# Vacuolar membrane protein YNL058C (YNL058C) in Saccharomyces cerevisiae

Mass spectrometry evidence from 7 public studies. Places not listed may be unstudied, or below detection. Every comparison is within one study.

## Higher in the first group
  2 h recovery vs YPE growth, wild type — Saccharomyces cerevisiae cells — 2.1-fold (n=3)
  ubc4 deletion vs wild type — exponentially growing Saccharomyces cerevisiae W303 cells in YEPD medium at 25 °C — 1.3-fold (n=3)

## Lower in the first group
  tunicamycin (4 h) vs untreated, in rpn4 deletion cells — wild-type Saccharomyces cerevisiae cells grown in SCD medium — quantified only in rpn4 untreated (n=4)
  2 h glycerol at 37°C vs glucose, wild type — Saccharomyces cerevisiae BY4741 cells — 2-fold (n=4)

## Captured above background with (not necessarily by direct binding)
  eGFP-Atg8 pull-down (wild-type Ede1) vs untagged control — anti-GFP pull-downs from rapamycin-treated Saccharomyces cerevisiae cells — 3.7-fold (n=4)
  eGFP-Atg8 pull-down (Ede1 AIM mutant) vs untagged control — anti-GFP pull-downs from rapamycin-treated Saccharomyces cerevisiae cells — 5.2-fold (n=4)

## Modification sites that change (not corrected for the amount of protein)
  S145 phosphorylation (P53947): nitrogen starvation vs exponential growth, wild type — Saccharomyces cerevisiae wild-type cells grown in synthetic dextrose complete medium — 1.6-fold lower (n=6)
  S148 phosphorylation (P53947): starvation vs exponential growth — Saccharomyces cerevisiae BY4741 cells — quantified only in Exponential (n=2)
  S276 phosphorylation (P53947): nitrogen starvation vs exponential growth, wild type — Saccharomyces cerevisiae wild-type cells grown in synthetic dextrose complete medium — 3.7-fold lower (n=6)
  S285 phosphorylation (P53947): nitrogen starvation vs exponential growth, wild type — Saccharomyces cerevisiae wild-type cells grown in synthetic dextrose complete medium — 2.5-fold higher (n=6)
  S303 phosphorylation (P53947): nitrogen starvation vs exponential growth, wild type — Saccharomyces cerevisiae wild-type cells grown in synthetic dextrose complete medium — 1.5-fold lower (n=6)